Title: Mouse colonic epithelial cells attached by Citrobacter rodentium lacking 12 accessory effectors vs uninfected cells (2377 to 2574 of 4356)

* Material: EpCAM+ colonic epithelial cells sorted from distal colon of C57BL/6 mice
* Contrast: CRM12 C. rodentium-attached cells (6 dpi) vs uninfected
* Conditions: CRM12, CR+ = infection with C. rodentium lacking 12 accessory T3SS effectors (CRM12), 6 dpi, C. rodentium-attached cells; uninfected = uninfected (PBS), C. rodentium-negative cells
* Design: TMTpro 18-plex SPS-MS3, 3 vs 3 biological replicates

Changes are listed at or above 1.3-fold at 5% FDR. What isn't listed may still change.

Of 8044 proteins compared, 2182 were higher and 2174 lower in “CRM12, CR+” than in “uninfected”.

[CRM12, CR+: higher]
ROD_11701 (UPF0227 protein ROD_11701) from Citrobacter rodentium: 1.9×, 3/3 agree, q=0.008; Hip1r (Huntingtin-interacting protein 1-related protein): 1.9×, 3/3 agree, q=0.0003; Gucy2c (Guanylyl cyclase C): 1.9×, 3/3 agree, q=0.0001; ROD_00041 (UPF0246 protein ROD_00041) from Citrobacter rodentium: 1.9×, 3/3 agree, q=0.01; Prom1 (Prominin-1): 1.9×, 3/3 agree, q=0.001; Kri1 (Protein KRI1 homolog): 1.9×, 3/3 agree, q=0.0001; Utp18 (U3 small nucleolar RNA-associated protein 18 homolog): 1.9×, 3/3 agree, q=0.0002; Bahd1 (Bromo adjacent homology domain-containing 1 protein): 1.9×, 3/3 agree, q=0.009; Rrp1 (Ribosomal RNA processing protein 1 homolog A): 1.9×, 3/3 agree, q=0.0001; Gpat3 (Glycerol-3-phosphate acyltransferase 3): 1.9×, 3/3 agree, q=0.0004; Ppan (Suppressor of SWI4 1 homolog): 1.9×, 3/3 agree, q=0.0001; Zdhhc12 (Palmitoyltransferase ZDHHC12): 1.9×, 3/3 agree, q=0.004; Ano6 (Anoctamin-6): 1.9×, 3/3 agree, q=0.0002; Creld2 (Protein disulfide isomerase Creld2): 1.9×, 3/3 agree, q=0.0002; Tmem214 (Transmembrane protein 214): 1.9×, 3/3 agree, q=8e-05; Nol11 (Nucleolar protein 11): 1.9×, 3/3 agree, q=0.0002; Utp15 (U3 small nucleolar RNA-associated protein 15 homolog): 1.9×, 3/3 agree, q=0.0003; Rdh11 (Retinol dehydrogenase 11): 1.9×, 3/3 agree, q=0.0001; ROD_08061 (Putative exported protein) from Citrobacter rodentium: 1.9×, 3/3 agree, q=0.01; Cd55 (Complement decay-accelerating factor, GPI-anchored): 1.9×, 3/3 agree, q=0.005; Gtpbp4 (GTP-binding protein 4): 1.9×, 3/3 agree, q=0.0001.
Nat10 (RNA cytidine acetyltransferase): 1.9×, 3/3 agree, q=0.0002; Srrm2 (Serine/arginine repetitive matrix protein 2): 1.9×, 3/3 agree, q=0.0008; amn (AMP nucleosidase) from Citrobacter rodentium: 1.9×, 3/3 agree, q=0.01; Rpa1 (Replication protein A 70 kDa DNA-binding subunit): 1.9×, 3/3 agree, q=0.0001; Prdx4 (Peroxiredoxin-4): 1.9×, 3/3 agree, q=0.0009; Slc25a28 (Mitoferrin-2): 1.9×, 3/3 agree, q=0.003; Rrp12 (RRP12-like protein): 1.9×, 3/3 agree, q=0.0004; Rhbdd2 (Rhomboid domain-containing protein 2): 1.8×, 3/3 agree, q=0.02; B3gnt7 (UDP-GlcNAc:betaGal beta-1,3-N-acetylglucosaminyltransferase 7): 1.8×, 3/3 agree, q=0.0001; Lrrc26 (Leucine-rich repeat-containing protein 26): 1.8×, 3/3 agree, q=0.003; Ly96 (Lymphocyte antigen 96): 1.8×, 3/3 agree, q=0.001; Wdr74 (WD repeat-containing protein 74): 1.8×, 3/3 agree, q=0.0002; wrbA (NAD(P)H dehydrogenase (quinone)) from Citrobacter rodentium: 1.8×, 3/3 agree, q=0.009; Fndc3b (Fibronectin type III domain-containing protein 3B): 1.8×, 3/3 agree, q=0.0003; Apoa1 (Apolipoprotein A-I): 1.8×, 3/3 agree, q=0.0005; Tbl3 (Transducin beta-like protein 3): 1.8×, 3/3 agree, q=0.0003; Pes1 (Pescadillo homolog): 1.8×, 3/3 agree, q=0.0002; Pwp1 (Periodic tryptophan protein 1 homolog): 1.8×, 3/3 agree, q=0.0005; kdpD (histidine kinase) from Citrobacter rodentium: 1.8×, 3/3 agree, q=0.008; Strn (Striatin): 1.8×, 3/3 agree, q=0.0001; Nop2 (28S rRNA (cytosine-C(5))-methyltransferase): 1.8×, 3/3 agree, q=0.0003.
Shmt2 (Serine hydroxymethyltransferase, mitochondrial): 1.8×, 3/3 agree, q=0.0001; Utp4 (U3 small nucleolar RNA-associated protein 4 homolog): 1.8×, 3/3 agree, q=0.0002; trpB (Tryptophan synthase beta chain) from Citrobacter rodentium: 1.8×, 3/3 agree, q=0.004; lolD (Lipoprotein-releasing system ATP-binding protein LolD) from Citrobacter rodentium: 1.8×, 3/3 agree, q=0.006; Eloa (Elongin-A): 1.8×, 3/3 agree, q=0.001; B3gnt3 (N-acetyllactosaminide beta-1,3-N-acetylglucosaminyltransferase 3): 1.8×, 3/3 agree, q=0.0001; Utp14a (U3 small nucleolar RNA-associated protein 14 homolog A): 1.8×, 3/3 agree, q=0.0003; Atrnl1 (Attractin-like protein 1): 1.8×, 3/3 agree, q=0.0006; Ddx54 (ATP-dependent RNA helicase DDX54): 1.8×, 3/3 agree, q=0.0001; slt (peptidoglycan lytic exotransglycosylase) from Citrobacter rodentium: 1.8×, 3/3 agree, q=0.02; Ckap4 (Cytoskeleton-associated protein 4): 1.8×, 3/3 agree, q=0.0001; Nol7 (U3 small nucleolar RNA-associated protein NOL7): 1.8×, 3/3 agree, q=0.0003; Tmem41b (Transmembrane protein 41B): 1.8×, 3/3 agree, q=0.0002; Lrrc59 (Leucine-rich repeat-containing protein 59): 1.8×, 3/3 agree, q=0.0002; Hm13 (Signal peptide peptidase): 1.8×, 3/3 agree, q=0.0002; Wdr12 (Ribosome biogenesis protein WDR12): 1.8×, 3/3 agree, q=0.0002; Slc30a4 (Probable proton-coupled zinc antiporter SLC30A4): 1.8×, 3/3 agree, q=0.0008; ROD_33061 (Oxo-acid lyase) from Citrobacter rodentium: 1.8×, 3/3 agree, q=0.005; Cdc40 (Pre-mRNA-processing factor 17): 1.8×, 3/3 agree, q=0.0007; Cep43 (Centrosomal protein 43): 1.8×, 3/3 agree, q=0.002; Kif14 (Kinesin-like protein KIF14): 1.8×, 3/3 agree, q=0.004.
Ebna1bp2 (Probable rRNA-processing protein EBP2): 1.8×, 3/3 agree, q=0.0002; Bysl (Bystin): 1.8×, 3/3 agree, q=0.0004; Wdr46 (WD repeat-containing protein 46): 1.8×, 3/3 agree, q=0.0003; Gnl2 (Nucleolar GTP-binding protein 2): 1.8×, 3/3 agree, q=0.0001; Rbm28 (RNA-binding protein 28): 1.8×, 3/3 agree, q=0.0002; Ikbip (Inhibitor of nuclear factor kappa-B kinase-interacting protein): 1.8×, 3/3 agree, q=0.0003; Ddx24 (ATP-dependent RNA helicase DDX24): 1.8×, 3/3 agree, q=0.0001; ROD_12311 (Putative exported protein) from Citrobacter rodentium: 1.8×, 3/3 agree, q=0.002; Dnajc22 (DnaJ homolog subfamily C member 22): 1.8×, 3/3 agree, q=0.0006; Asns (Asparagine synthetase [glutamine-hydrolyzing]): 1.8×, 3/3 agree, q=0.0004; Ccdc86 (Coiled-coil domain-containing protein 86): 1.8×, 3/3 agree, q=0.0006; smpB (SsrA-binding protein) from Citrobacter rodentium: 1.8×, 2/2 agree, q=0.04; Zfhx3 (Zinc finger homeobox protein 3): 1.8×, 3/3 agree, q=0.002; Tcof1 (Treacle protein): 1.8×, 3/3 agree, q=0.008; Cebpz (CCAAT/enhancer-binding protein zeta): 1.8×, 3/3 agree, q=0.0002; Ginm1 (Glycoprotein integral membrane protein 1): 1.8×, 3/3 agree, q=0.002; Sec61b (Protein transport protein Sec61 subunit beta): 1.8×, 3/3 agree, q=0.0002; Noc3l (Nucleolar complex protein 3 homolog): 1.8×, 3/3 agree, q=0.0002; Npm3 (Nucleoplasmin-3): 1.8×, 3/3 agree, q=0.004; Sumf1 (Formylglycine-generating enzyme): 1.8×, 3/3 agree, q=0.003; Mcm3 (DNA replication licensing factor MCM3): 1.8×, 3/3 agree, q=0.0003.
Itprid2 (Protein ITPRID2): 1.8×, 3/3 agree, q=0.0002; Os9 (Protein OS-9): 1.8×, 3/3 agree, q=0.0002; Dnajc10 (DnaJ homolog subfamily C member 10): 1.8×, 3/3 agree, q=0.0001; Lpgat1 (Acyl-CoA:lysophosphatidylglycerol acyltransferase 1): 1.8×, 3/3 agree, q=0.0006; Srprb (Signal recognition particle receptor subunit beta): 1.8×, 3/3 agree, q=0.0001; Ddx27 (Probable ATP-dependent RNA helicase DDX27): 1.8×, 3/3 agree, q=0.0002; Arrdc4 (Arrestin domain-containing protein 4): 1.8×, 3/3 agree, q=0.006; pfkB (Phosphofructokinase) from Citrobacter rodentium: 1.8×, 3/3 agree, q=0.003; Smarcc1 (SWI/SNF complex subunit SMARCC1): 1.8×, 3/3 agree, q=0.0003; Cnnm2 (Metal transporter CNNM2): 1.8×, 3/3 agree, q=0.0003; ROD_22141 (Lipase_3 domain-containing protein) from Citrobacter rodentium: 1.8×, 3/3 agree, q=0.01; Vamp7 (Vesicle-associated membrane protein 7): 1.8×, 3/3 agree, q=0.0003; Gpr108 (Protein GPR108): 1.8×, 3/3 agree, q=0.0004; Saa1 (Serum amyloid A-1 protein): 1.8×, 3/3 agree, q=0.0004; Clpb (Mitochondrial disaggregase): 1.8×, 3/3 agree, q=0.0005.

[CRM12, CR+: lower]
Gls: 1.6×, 3/3 agree, q=0.0004; Pan2: 1.6×, 3/3 agree, q=0.004; H1-0: 1.6×, 3/3 agree, q=0.0003; Stam: 1.6×, 3/3 agree, q=0.0004; Acsl3: 1.6×, 3/3 agree, q=0.0002; mt-Nd2: 1.6×, 3/3 agree, q=0.0004; Nudt2: 1.6×, 3/3 agree, q=0.0006; Tigar: 1.6×, 3/3 agree, q=0.02; Tpm4: 1.6×, 3/3 agree, q=0.0002; Oat: 1.6×, 3/3 agree, q=0.0003; Mtap: 1.6×, 3/3 agree, q=0.003; Cog2: 1.6×, 3/3 agree, q=0.0006; Ehd1: 1.6×, 3/3 agree, q=0.0009; Gclc: 1.6×, 3/3 agree, q=0.0009; Eef2: 1.6×, 3/3 agree, q=0.0003; Zfand2b: 1.6×, 3/3 agree, q=0.0009; H2bc21: 1.6×, 3/3 agree, q=0.007; Sh3bgrl: 1.6×, 3/3 agree, q=0.02; Anp32b: 1.6×, 3/3 agree, q=0.03; Fmn1: 1.6×, 3/3 agree, q=0.0005; Usp9x: 1.6×, 3/3 agree, q=0.0003; Slc25a46: 1.6×, 3/3 agree, q=0.0008; Tnpo3: 1.6×, 3/3 agree, q=0.0004; Ctdp1: 1.6×, 3/3 agree, q=0.002; Prkag1: 1.6×, 3/3 agree, q=0.0004; Syt7: 1.6×, 3/3 agree, q=0.03; Pafah1b3: 1.6×, 3/3 agree, q=0.001; Pacs1: 1.6×, 3/3 agree, q=0.02; Dvl1: 1.6×, 3/3 agree, q=0.007.
Anxa5: 1.6×, 3/3 agree, q=0.0005; Ddx39b: 1.6×, 3/3 agree, q=0.002; Slc25a29: 1.6×, 3/3 agree, q=0.003; Vps53: 1.6×, 3/3 agree, q=0.0005; Pcbp2: 1.6×, 3/3 agree, q=0.0004; Farp2: 1.6×, 3/3 agree, q=0.0004; Ppp1r8: 1.6×, 3/3 agree, q=0.002; Pdcd10: 1.6×, 3/3 agree, q=0.0002; Gpt2: 1.6×, 3/3 agree, q=0.0003; Eci1: 1.6×, 3/3 agree, q=0.0007; Map4k3: 1.6×, 3/3 agree, q=0.0004; Atp5mk: 1.6×, 3/3 agree, q=0.02; Chordc1: 1.6×, 3/3 agree, q=0.001; Ap3m1: 1.6×, 3/3 agree, q=0.0009; Tbc1d15: 1.6×, 3/3 agree, q=0.0003; Samd1: 1.6×, 3/3 agree, q=0.006; Lztfl1: 1.6×, 3/3 agree, q=0.001; Dpp9: 1.6×, 3/3 agree, q=0.01; Gtpbp1: 1.6×, 3/3 agree, q=0.0003; Snx1: 1.6×, 3/3 agree, q=0.0006; Ric8a: 1.6×, 3/3 agree, q=0.0005; Synj1: 1.6×, 3/3 agree, q=0.0004; Gcc1: 1.6×, 3/3 agree, q=0.0005; Vps4b: 1.6×, 3/3 agree, q=0.0004; Ppa2: 1.6×, 3/3 agree, q=0.0003; Cog6: 1.6×, 3/3 agree, q=0.002; Cog7: 1.6×, 3/3 agree, q=0.0006; Rnf31: 1.6×, 3/3 agree, q=0.0008; Afg1l: 1.6×, 3/3 agree, q=0.0006.
Serac1: 1.6×, 3/3 agree, q=0.002; Acot11: 1.6×, 3/3 agree, q=0.0007; Cs: 1.6×, 3/3 agree, q=0.0005; Scrib: 1.6×, 3/3 agree, q=0.0005; Hnrnpll: 1.6×, 3/3 agree, q=0.0004; Echs1: 1.6×, 3/3 agree, q=0.0003; Neu1: 1.6×, 3/3 agree, q=0.0006; Angel2: 1.6×, 3/3 agree, q=0.0003; Cstf2t: 1.6×, 3/3 agree, q=0.002; Lsm3: 1.6×, 3/3 agree, q=0.03; Fcho2: 1.6×, 3/3 agree, q=0.0003; Ncoa2: 1.6×, 3/3 agree, q=0.002; Cmc2: 1.6×, 3/3 agree, q=0.02; Ndrg2: 1.6×, 3/3 agree, q=0.0005; Sult1c2: 1.6×, 3/3 agree, q=0.0004; Zrsr2-ps1: 1.6×, 3/3 agree, q=0.009; Ube2d3: 1.6×, 3/3 agree, q=0.002; Aco2: 1.6×, 3/3 agree, q=0.0008; Fam135a: 1.6×, 3/3 agree, q=0.005; FAM120A: 1.6×, 3/3 agree, q=0.0004; Slc25a5: 1.6×, 3/3 agree, q=0.0009; Akap7: 1.6×, 3/3 agree, q=0.003; Nccrp1: 1.6×, 3/3 agree, q=0.002; Fnbp1l: 1.6×, 3/3 agree, q=0.0008; Mtch1: 1.6×, 3/3 agree, q=0.0003; Osbpl10: 1.6×, 3/3 agree, q=0.02; Myd88: 1.6×, 3/3 agree, q=0.0007; Acsf2: 1.6×, 3/3 agree, q=0.0003; Upf2: 1.6×, 3/3 agree, q=0.0004.
Cse1l: 1.6×, 3/3 agree, q=0.0004; Uckl1: 1.6×, 3/3 agree, q=0.002; Pdcd6ip: 1.6×, 3/3 agree, q=0.0004; Hnrnpd: 1.6×, 3/3 agree, q=0.001; Slc25a45: 1.6×, 3/3 agree, q=0.005; Hook1: 1.6×, 3/3 agree, q=0.0005; Luzp1: 1.6×, 3/3 agree, q=0.0003; Map2k4: 1.6×, 3/3 agree, q=0.001; Mtnd4: 1.6×, 3/3 agree, q=0.0005; Ap3d1: 1.6×, 3/3 agree, q=0.0004; Sp3: 1.6×, 3/3 agree, q=0.0004; Chchd3: 1.6×, 3/3 agree, q=0.0003.